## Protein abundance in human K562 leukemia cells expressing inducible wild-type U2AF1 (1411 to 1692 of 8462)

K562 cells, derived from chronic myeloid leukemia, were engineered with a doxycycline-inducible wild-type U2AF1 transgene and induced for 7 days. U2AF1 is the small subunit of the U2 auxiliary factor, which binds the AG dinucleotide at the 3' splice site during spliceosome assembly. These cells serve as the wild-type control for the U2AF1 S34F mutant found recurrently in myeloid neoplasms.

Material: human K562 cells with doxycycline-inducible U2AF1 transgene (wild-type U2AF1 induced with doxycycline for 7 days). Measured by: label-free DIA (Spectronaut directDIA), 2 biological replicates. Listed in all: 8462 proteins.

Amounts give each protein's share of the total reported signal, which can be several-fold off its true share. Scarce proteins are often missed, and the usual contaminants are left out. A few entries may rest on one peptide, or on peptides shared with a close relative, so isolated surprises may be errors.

| rank | gene name | protein name | share (%) |
| --- | --- | --- | --- |
| 1411 | SPCS2 | Signal peptidase complex subunit 2 | 0.014 |
| 1412 | AP1G1 | AP-1 complex subunit gamma-1 | 0.014 |
| 1413 | A1BG | Alpha-1B-glycoprotein | 0.013 |
| 1414 | RAB6A | Ras-related protein Rab-6A | 0.013 |
| 1415 | VPS4A | Vacuolar protein sorting-associated protein 4A | 0.013 |
| 1416 | ENY2 | Transcription and mRNA export factor ENY2 | 0.013 |
| 1417 | MRPS23 | Small ribosomal subunit protein mS23 | 0.013 |
| 1418 | RBM28 | RNA-binding protein 28 | 0.013 |
| 1419 | XRCC1 | DNA repair protein XRCC1 | 0.013 |
| 1420 | OGDH | 2-oxoglutarate dehydrogenase complex component E1 | 0.013 |
| 1421 | GSS | Glutathione synthetase | 0.013 |
| 1422 | DHCR7 | 7-dehydrocholesterol reductase | 0.013 |
| 1423 | SMU1 | WD40 repeat-containing protein SMU1 | 0.013 |
| 1424 | PCM1 | Pericentriolar material 1 protein | 0.013 |
| 1425 | LDAH | Lipid droplet-associated hydrolase | 0.013 |
| 1426 | TTN | Titin | 0.013 |
| 1427 | EXOSC9 | Exosome complex component RRP45 | 0.013 |
| 1428 | GRWD1 | Glutamate-rich WD repeat-containing protein 1 | 0.013 |
| 1429 | UBFD1 | Ubiquitin domain-containing protein UBFD1 | 0.013 |
| 1430 | NGLY1 | Peptide-N(4)-(N-acetyl-beta-glucosaminyl)asparagine amidase | 0.013 |
| 1431 | SNX1 | Sorting nexin-1 | 0.013 |
| 1432 | RPL39/RPL39P5 | Large ribosomal subunit protein eL39 | 0.013 |
| 1433 | CTSD | Cathepsin D | 0.013 |
| 1434 | NUDT4 | Diphosphoinositol polyphosphate phosphohydrolase 2 | 0.013 |
| 1435 | PAXX | Protein PAXX | 0.013 |
| 1436 | GNL3 | Guanine nucleotide-binding protein-like 3 | 0.013 |
| 1437 | TFG | Protein TFG | 0.013 |
| 1438 | PSMD3 | 26S proteasome non-ATPase regulatory subunit 3 | 0.013 |
| 1439 | MTHFD1L | Monofunctional C1-tetrahydrofolate synthase, mitochondrial | 0.013 |
| 1440 | SMARCA4 | SWI/SNF-related matrix-associated actin-dependent regulator of chromatin subfamily A member 4 | 0.013 |
| 1441 | WDR74 | WD repeat-containing protein 74 | 0.013 |
| 1442 | ANK1 | Ankyrin-1 | 0.013 |
| 1443 | C11orf98 | Uncharacterized protein C11orf98 | 0.013 |
| 1444 | CPSF7 | Cleavage and polyadenylation specificity factor subunit 7 | 0.013 |
| 1445 | PRRC2C | Protein PRRC2C | 0.013 |
| 1446 | CBFB | Core-binding factor subunit beta | 0.013 |
| 1447 | SMARCA5 | SWI/SNF-related matrix-associated actin-dependent regulator of chromatin subfamily A member 5 | 0.013 |
| 1448 | FXR1 | RNA-binding protein FXR1 | 0.013 |
| 1449 | RASA3 | Ras GTPase-activating protein 3 | 0.013 |
| 1450 | LIN7C | Protein lin-7 homolog C | 0.013 |
| 1451 | HK2 | Hexokinase-2 | 0.013 |
| 1452 | NNT | NAD(P) transhydrogenase, mitochondrial | 0.013 |
| 1453 | NBAS | NBAS subunit of NRZ tethering complex | 0.013 |
| 1454 | ZC3H11A | Zinc finger CCCH domain-containing protein 11A | 0.013 |
| 1455 | TSG101 | Tumor susceptibility gene 101 protein | 0.013 |
| 1456 | CAST | Calpastatin | 0.013 |
| 1457 | COPE | Coatomer subunit epsilon | 0.013 |
| 1458 | SNAP23 | Synaptosomal-associated protein 23 | 0.013 |
| 1459 | CDC5L | Cell division cycle 5-like protein | 0.013 |
| 1460 | MRPL19 | Large ribosomal subunit protein bL19m | 0.013 |
| 1461 | SAFB | Scaffold attachment factor B1 | 0.013 |
| 1462 | XRN2 | 5'-3' exoribonuclease 2 | 0.013 |
| 1463 | EMG1 | Ribosomal RNA small subunit methyltransferase NEP1 | 0.013 |
| 1464 | LNPK | Endoplasmic reticulum junction formation protein lunapark | 0.013 |
| 1465 | HIBCH | 3-hydroxyisobutyryl-CoA hydrolase, mitochondrial | 0.013 |
| 1466 | IPO9 | Importin-9 | 0.013 |
| 1467 | SPCS1 | Signal peptidase complex subunit 1 | 0.013 |
| 1468 | LAMP2 | Lysosome-associated membrane glycoprotein 2 | 0.013 |
| 1469 | SUPV3L1 | ATP-dependent RNA helicase SUPV3L1, mitochondrial | 0.013 |
| 1470 | PLOD1 | Procollagen-lysine,2-oxoglutarate 5-dioxygenase 1 | 0.013 |
| 1471 | LRRCC1 | Leucine-rich repeat and coiled-coil domain-containing protein 1 | 0.013 |
| 1472 | ELOC | Elongin-C | 0.013 |
| 1473 | RAB11B | Ras-related protein Rab-11B | 0.013 |
| 1474 | RAB14 | Ras-related protein Rab-14 | 0.013 |
| 1475 | CDK5 | Cyclin-dependent kinase 5 | 0.013 |
| 1476 | NQO1 | NAD(P)H dehydrogenase [quinone] 1 | 0.013 |
| 1477 | TOMM70 | Mitochondrial import receptor subunit TOM70 | 0.013 |
| 1478 | SRRM1 | Serine/arginine repetitive matrix protein 1 | 0.013 |
| 1479 | AK3 | GTP:AMP phosphotransferase AK3, mitochondrial | 0.013 |
| 1480 | BIRC2 | Baculoviral IAP repeat-containing protein 2 | 0.013 |
| 1481 | RHOT2 | Mitochondrial Rho GTPase 2 | 0.013 |
| 1482 | MRE11 | Double-strand break repair protein MRE11 | 0.013 |
| 1483 | APOBEC3C | DNA dC->dU-editing enzyme APOBEC-3C | 0.013 |
| 1484 | SNX5 | Sorting nexin-5 | 0.013 |
| 1485 | ARPC1B | Actin-related protein 2/3 complex subunit 1B | 0.013 |
| 1486 | RPS29 | Small ribosomal subunit protein uS14 | 0.013 |
| 1487 | NIFK | MKI67 FHA domain-interacting nucleolar phosphoprotein | 0.013 |
| 1488 | SRSF10 | Serine/arginine-rich splicing factor 10 | 0.013 |
| 1489 | BCCIP | BRCA2 and CDKN1A-interacting protein | 0.013 |
| 1490 | CYRIA | CYFIP-related Rac1 interactor A | 0.013 |
| 1491 | PAFAH1B3 | Platelet-activating factor acetylhydrolase IB subunit alpha1 | 0.013 |
| 1492 | RTRAF | RNA transcription, translation and transport factor protein | 0.013 |
| 1493 | BPNT1 | 3'(2'),5'-bisphosphate nucleotidase 1 | 0.013 |
| 1494 | AQR | RNA helicase aquarius | 0.013 |
| 1495 | MTCH1 | Mitochondrial carrier homolog 1 | 0.013 |
| 1496 | PPP1R14A | Protein phosphatase 1 regulatory subunit 14A | 0.013 |
| 1497 | PRPF38A | Pre-mRNA-splicing factor 38A | 0.013 |
| 1498 | THUMPD1 | THUMP domain-containing protein 1 | 0.013 |
| 1499 | TMEM70 | Transmembrane protein 70, mitochondrial | 0.013 |
| 1500 | FTSJ3 | pre-rRNA 2'-O-ribose RNA methyltransferase FTSJ3 | 0.013 |
| 1501 | BAZ1B | Tyrosine-protein kinase BAZ1B | 0.013 |
| 1502 | ARHGAP40/HS3ST6/HS3ST3B1/… | Rho GTPase-activating protein 40 | 0.013 |
| 1503 | PPIL2 | RING-type E3 ubiquitin-protein ligase PPIL2 | 0.013 |
| 1504 | ZPR1 | Zinc finger protein ZPR1 | 0.013 |
| 1505 | RIC8A | Chaperone Ric-8A | 0.013 |
| 1506 | NMD3 | 60S ribosomal export protein NMD3 | 0.013 |
| 1507 | SQSTM1 | Sequestosome-1 | 0.013 |
| 1508 | MAD2L1 | Mitotic spindle assembly checkpoint protein MAD2A | 0.013 |
| 1509 | USP9X | Ubiquitin carboxyl-terminal hydrolase 9X | 0.013 |
| 1510 | HMGN4 | High mobility group nucleosome-binding domain-containing protein 4 | 0.013 |
| 1511 | THOP1 | Thimet oligopeptidase | 0.013 |
| 1512 | NCLN | BOS complex subunit NCLN | 0.013 |
| 1513 | IFI35 | Interferon-induced 35 kDa protein | 0.013 |
| 1514 | SART1 | U4/U6.U5 tri-snRNP-associated protein 1 | 0.013 |
| 1515 | DAP3 | Small ribosomal subunit protein mS29 | 0.013 |
| 1516 | MYCBP | c-Myc-binding protein | 0.013 |
| 1517 | RAD50 | DNA repair protein RAD50 | 0.013 |
| 1518 | SUMO1 | Small ubiquitin-related modifier 1 | 0.013 |
| 1519 | NRAS | GTPase NRas | 0.013 |
| 1520 | CDC123 | Translation initiation factor eIF2 assembly protein | 0.013 |
| 1521 | CAB39L | Calcium-binding protein 39-like | 0.013 |
| 1522 | PPP1R18 | Phostensin | 0.012 |
| 1523 | GLRX5 | Glutaredoxin-related protein 5, mitochondrial | 0.012 |
| 1524 | BCAS2 | Pre-mRNA-splicing factor SPF27 | 0.012 |
| 1525 | HEBP2 | Heme-binding protein 2 | 0.012 |
| 1526 | COPS5 | COP9 signalosome complex subunit 5 | 0.012 |
| 1527 | SYNJ1 | Synaptojanin-1 | 0.012 |
| 1528 | PLK1 | Serine/threonine-protein kinase PLK1 | 0.012 |
| 1529 | SMARCC1 | SWI/SNF complex subunit SMARCC1 | 0.012 |
| 1530 | XPC | DNA repair protein complementing XP-C cells | 0.012 |
| 1531 | MOV10 | Helicase MOV-10 | 0.012 |
| 1532 | TBL2 | Transducin beta-like protein 2 | 0.012 |
| 1533 | DR1 | Protein Dr1 | 0.012 |
| 1534 | PUS7 | Pseudouridylate synthase 7 homolog | 0.012 |
| 1535 | NAPRT | Nicotinate phosphoribosyltransferase | 0.012 |
| 1536 | GALE | UDP-glucose 4-epimerase | 0.012 |
| 1537 | PML | Protein PML | 0.012 |
| 1538 | NDUFS5 | NADH dehydrogenase [ubiquinone] iron-sulfur protein 5 | 0.012 |
| 1539 | GATAD2A | Transcriptional repressor p66-alpha | 0.012 |
| 1540 | MRPS2 | Small ribosomal subunit protein uS2m | 0.012 |
| 1541 | PPP2R1B | Serine/threonine-protein phosphatase 2A 65 kDa regulatory subunit A beta isoform | 0.012 |
| 1542 | DYNLRB1 | Dynein light chain roadblock-type 1 | 0.012 |
| 1543 | NUBP2 | Cytosolic Fe-S cluster assembly factor NUBP2 | 0.012 |
| 1544 | CPSF1 | Cleavage and polyadenylation specificity factor subunit 1 | 0.012 |
| 1545 | PSPH | Phosphoserine phosphatase | 0.012 |
| 1546 | CRNKL1 | Crooked neck-like protein 1 | 0.012 |
| 1547 | RRP15 | RRP15-like protein | 0.012 |
| 1548 | HMGB3 | High mobility group protein B3 | 0.012 |
| 1549 | HIC2 | Hypermethylated in cancer 2 protein | 0.012 |
| 1550 | PSMD9 | 26S proteasome non-ATPase regulatory subunit 9 | 0.012 |
| 1551 | SF3A2 | Splicing factor 3A subunit 2 | 0.012 |
| 1552 | ELAC2 | Zinc phosphodiesterase ELAC protein 2 | 0.012 |
| 1553 | POLR1E | DNA-directed RNA polymerase I subunit RPA49 | 0.012 |
| 1554 | NDUFAF2 | NADH dehydrogenase [ubiquinone] 1 alpha subcomplex assembly factor 2 | 0.012 |
| 1555 | ZFHX2 | Zinc finger homeobox protein 2 | 0.012 |
| 1556 | UQCR10 | Cytochrome b-c1 complex subunit 9 | 0.012 |
| 1557 | RCSD1 | CapZ-interacting protein | 0.012 |
| 1558 | IRF2BP1 | Interferon regulatory factor 2-binding protein 1 | 0.012 |
| 1559 | PPM1F | Protein phosphatase 1F | 0.012 |
| 1560 | DCXR | L-xylulose reductase | 0.012 |
| 1561 | WDR82 | WD repeat-containing protein 82 | 0.012 |
| 1562 | NUP133 | Nuclear pore complex protein Nup133 | 0.012 |
| 1563 | ACTR1B | Beta-centractin | 0.012 |
| 1564 | KIFC1 | Kinesin-like protein KIFC1 | 0.012 |
| 1565 | GATAD2B | Transcriptional repressor p66-beta | 0.012 |
| 1566 | HIBADH | 3-hydroxyisobutyrate dehydrogenase, mitochondrial | 0.012 |
| 1567 | MRTO4 | mRNA turnover protein 4 homolog | 0.012 |
| 1568 | SPAG9 | C-Jun-amino-terminal kinase-interacting protein 4 | 0.012 |
| 1569 | VPS4B | Vacuolar protein sorting-associated protein 4B | 0.012 |
| 1570 | POLR1G | DNA-directed RNA polymerase I subunit RPA34 | 0.012 |
| 1571 | ARPC2 | Actin-related protein 2/3 complex subunit 2 | 0.012 |
| 1572 | PPP1CB | Serine/threonine-protein phosphatase PP1-beta catalytic subunit | 0.012 |
| 1573 | KNTC1 | Kinetochore-associated protein 1 | 0.012 |
| 1574 | NDUFA10 | NADH dehydrogenase [ubiquinone] 1 alpha subcomplex subunit 10, mitochondrial | 0.012 |
| 1575 | MAPRE3 | Microtubule-associated protein RP/EB family member 3 | 0.012 |
| 1576 | GAGE5/GAGE6 | G antigen 5 | 0.012 |
| 1577 | ACBD6 | Acyl-CoA-binding domain-containing protein 6 | 0.012 |
| 1578 | EPB41L2 | Band 4.1-like protein 2 | 0.012 |
| 1579 | CEPT1 | Choline/ethanolaminephosphotransferase 1 | 0.012 |
| 1580 | NFU1 | NFU1 iron-sulfur cluster scaffold homolog, mitochondrial | 0.012 |
| 1581 | CMAS | N-acylneuraminate cytidylyltransferase | 0.012 |
| 1582 | IST1 | IST1 homolog | 0.012 |
| 1583 | SLC27A2 | Long-chain fatty acid transport protein 2 | 0.012 |
| 1584 | IDE | Insulin-degrading enzyme | 0.012 |
| 1585 | MAPK14 | Mitogen-activated protein kinase 14 | 0.012 |
| 1586 | OR5AC2 | Olfactory receptor 5AC2 | 0.012 |
| 1587 | CDC73 | Parafibromin | 0.012 |
| 1588 | UTP14A | U3 small nucleolar RNA-associated protein 14 homolog A | 0.012 |
| 1589 | NAA10 | N-alpha-acetyltransferase 10 | 0.012 |
| 1590 | NUDT3 | Diphosphoinositol polyphosphate phosphohydrolase 1 | 0.012 |
| 1591 | CCDC6 | Coiled-coil domain-containing protein 6 | 0.012 |
| 1592 | PELP1 | Proline-, glutamic acid- and leucine-rich protein 1 | 0.012 |
| 1593 | LANCL1 | Glutathione S-transferase LANCL1 | 0.012 |
| 1594 | MAP1S | Microtubule-associated protein 1S | 0.012 |
| 1595 | UBE2E3 | Ubiquitin-conjugating enzyme E2 E3 | 0.012 |
| 1596 | MRPS5 | Small ribosomal subunit protein uS5m | 0.012 |
| 1597 | TAB1 | TGF-beta-activated kinase 1 and MAP3K7-binding protein 1 | 0.012 |
| 1598 | HTRA2 | Serine protease HTRA2, mitochondrial | 0.012 |
| 1599 | GGH | Gamma-glutamyl hydrolase | 0.012 |
| 1600 | RBM17 | Splicing factor 45 | 0.012 |
| 1601 | RHEB | GTP-binding protein Rheb | 0.012 |
| 1602 | LIAS | Lipoyl synthase, mitochondrial | 0.012 |
| 1603 | ABCF3 | ATP-binding cassette sub-family F member 3 | 0.012 |
| 1604 | CSNK2A1 | Casein kinase II subunit alpha | 0.012 |
| 1605 | RNMT | mRNA cap guanine-N(7) methyltransferase | 0.012 |
| 1606 | TBCC | Tubulin-specific chaperone C | 0.012 |
| 1607 | COA6 | Cytochrome c oxidase assembly factor 6 homolog | 0.012 |
| 1608 | KIF11 | Kinesin-like protein KIF11 | 0.012 |
| 1609 | AP2S1 | AP-2 complex subunit sigma | 0.012 |
| 1610 | CMC2 | COX assembly mitochondrial protein 2 homolog | 0.012 |
| 1611 | SKIC8 | Superkiller complex protein 8 | 0.012 |
| 1612 | ANKHD1 | Ankyrin repeat and KH domain-containing protein 1 | 0.012 |
| 1613 | PPIP5K2 | Inositol hexakisphosphate and diphosphoinositol-pentakisphosphate kinase 2 | 0.012 |
| 1614 | CACHD1 | VWFA and cache domain-containing protein 1 | 0.012 |
| 1615 | STXBP2 | Syntaxin-binding protein 2 | 0.012 |
| 1616 | ZFR | Zinc finger RNA-binding protein | 0.012 |
| 1617 | ATG3 | Ubiquitin-like-conjugating enzyme ATG3 | 0.012 |
| 1618 | ASH2L | Set1/Ash2 histone methyltransferase complex subunit ASH2 | 0.012 |
| 1619 | CHTOP | Chromatin target of PRMT1 protein | 0.012 |
| 1620 | LACTB2 | Endoribonuclease LACTB2 | 0.012 |
| 1621 | IQGAP3 | Ras GTPase-activating-like protein IQGAP3 | 0.012 |
| 1622 | HCFC1 | Host cell factor 1 | 0.012 |
| 1623 | NUP35 | Nucleoporin NUP35 | 0.012 |
| 1624 | TMED9 | Transmembrane emp24 domain-containing protein 9 | 0.012 |
| 1625 | CSTF3 | Cleavage stimulation factor subunit 3 | 0.012 |
| 1626 | PIP4K2A | Phosphatidylinositol 5-phosphate 4-kinase type-2 alpha | 0.012 |
| 1627 | E2F4 | Transcription factor E2F4 | 0.012 |
| 1628 | GALK2 | N-acetylgalactosamine kinase | 0.012 |
| 1629 | FHOD1 | FH1/FH2 domain-containing protein 1 | 0.012 |
| 1630 | YBX3 | Y-box-binding protein 3 | 0.012 |
| 1631 | TMCO1 | Calcium load-activated calcium channel | 0.012 |
| 1632 | SNRPC | U1 small nuclear ribonucleoprotein C | 0.012 |
| 1633 | PPP4R1 | Serine/threonine-protein phosphatase 4 regulatory subunit 1 | 0.012 |
| 1634 | MRPL45 | Large ribosomal subunit protein mL45 | 0.011 |
| 1635 | YRDC | Threonylcarbamoyl-AMP synthase | 0.011 |
| 1636 | P3H1 | Prolyl 3-hydroxylase 1 | 0.011 |
| 1637 | CNP | 2',3'-cyclic-nucleotide 3'-phosphodiesterase | 0.011 |
| 1638 | ATP6V1E1 | V-type proton ATPase subunit E 1 | 0.011 |
| 1639 | SLC25A10 | Mitochondrial dicarboxylate carrier | 0.011 |
| 1640 | BZW1 | eIF5-mimic protein 2 | 0.011 |
| 1641 | ZCCHC8 | Zinc finger CCHC domain-containing protein 8 | 0.011 |
| 1642 | PRPSAP2 | Phosphoribosyl pyrophosphate synthase-associated protein 2 | 0.011 |
| 1643 | PPP1R14B | Protein phosphatase 1 regulatory subunit 14B | 0.011 |
| 1644 | RRP1 | Ribosomal RNA processing protein 1 homolog A | 0.011 |
| 1645 | GFPT1 | Glutamine--fructose-6-phosphate aminotransferase [isomerizing] 1 | 0.011 |
| 1646 | PIAS4 | E3 SUMO-protein ligase PIAS4 | 0.011 |
| 1647 | TMA7 | Translation machinery-associated protein 7 | 0.011 |
| 1648 | HSDL2 | Hydroxysteroid dehydrogenase-like protein 2 | 0.011 |
| 1649 | EIF3D | Eukaryotic translation initiation factor 3 subunit D | 0.011 |
| 1650 | SMC3 | Structural maintenance of chromosomes protein 3 | 0.011 |
| 1651 | SAMM50 | Sorting and assembly machinery component 50 homolog | 0.011 |
| 1652 | RBM26 | RNA-binding protein 26 | 0.011 |
| 1653 | UTP15 | U3 small nucleolar RNA-associated protein 15 homolog | 0.011 |
| 1654 | NDUFB8 | NADH dehydrogenase [ubiquinone] 1 beta subcomplex subunit 8, mitochondrial | 0.011 |
| 1655 | SCAMP3 | Secretory carrier-associated membrane protein 3 | 0.011 |
| 1656 | AHCYL1 | S-adenosylhomocysteine hydrolase-like protein 1 | 0.011 |
| 1657 | ADAR | Double-stranded RNA-specific adenosine deaminase | 0.011 |
| 1658 | CHUK | Inhibitor of nuclear factor kappa-B kinase subunit alpha | 0.011 |
| 1659 | TMED10 | Transmembrane emp24 domain-containing protein 10 | 0.011 |
| 1660 | ANXA4 | Annexin A4 | 0.011 |
| 1661 | PDCD4 | Programmed cell death protein 4 | 0.011 |
| 1662 | UBXN7 | UBX domain-containing protein 7 | 0.011 |
| 1663 | PDAP1 | 28 kDa heat- and acid-stable phosphoprotein | 0.011 |
| 1664 | MGST1 | Microsomal glutathione S-transferase 1 | 0.011 |
| 1665 | FAM162A | Protein FAM162A | 0.011 |
| 1666 | NDUFB4 | NADH dehydrogenase [ubiquinone] 1 beta subcomplex subunit 4 | 0.011 |
| 1667 | WDR43 | WD repeat-containing protein 43 | 0.011 |
| 1668 | SH3BGRL | Adapter SH3BGRL | 0.011 |
| 1669 | FECH | Ferrochelatase, mitochondrial | 0.011 |
| 1670 | MARCKS | Myristoylated alanine-rich C-kinase substrate | 0.011 |
| 1671 | YARS2 | Tyrosine--tRNA ligase, mitochondrial | 0.011 |
| 1672 | CDK9 | Cyclin-dependent kinase 9 | 0.011 |
| 1673 | SMARCB1 | SWI/SNF-related matrix-associated actin-dependent regulator of chromatin subfamily B member 1 | 0.011 |
| 1674 | SURF6 | Surfeit locus protein 6 | 0.011 |
| 1675 | SMC2 | Structural maintenance of chromosomes protein 2 | 0.011 |
| 1676 | HGF | Hepatocyte growth factor | 0.011 |
| 1677 | SAP30BP | SAP30-binding protein | 0.011 |
| 1678 | CLUH | Clustered mitochondria protein homolog | 0.011 |
| 1679 | KPNA5 | Importin subunit alpha-6 | 0.011 |
| 1680 | SRPRB | Signal recognition particle receptor subunit beta | 0.011 |
| 1681 | APOE | Apolipoprotein E | 0.011 |
| 1682 | LIN28B | Protein lin-28 homolog B | 0.011 |
| 1683 | TTC4 | Tetratricopeptide repeat protein 4 | 0.011 |
| 1684 | KIF2C | Kinesin-like protein KIF2C | 0.011 |
| 1685 | PDHX | Pyruvate dehydrogenase protein X component, mitochondrial | 0.011 |
| 1686 | NUP54 | Nucleoporin p54 | 0.011 |
| 1687 | MRPS18B | Small ribosomal subunit protein mS40 | 0.011 |
| 1688 | MT-ATP6 | ATP synthase F(0) complex subunit a | 0.011 |
| 1689 | ITPA | Inosine triphosphate pyrophosphatase | 0.011 |
| 1690 | KRR1 | KRR1 small subunit processome component homolog | 0.011 |
| 1691 | AGPS | Alkyldihydroxyacetonephosphate synthase, peroxisomal | 0.011 |
| 1692 | UNC45A | Protein unc-45 homolog A | 0.011 |